Regulatory factor X1 (RFX1) in Sus scrofa [A0A287AKP3]

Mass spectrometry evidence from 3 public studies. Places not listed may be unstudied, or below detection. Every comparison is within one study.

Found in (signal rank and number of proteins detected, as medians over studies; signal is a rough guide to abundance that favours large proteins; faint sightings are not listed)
- granulosa cells: rank 1200 of 4300 (1 study)
- pituitary gland: rank 2100 of 6400 (1 study)
- pancreatic ductal organoids: rank 4600 of 8300 (1 study)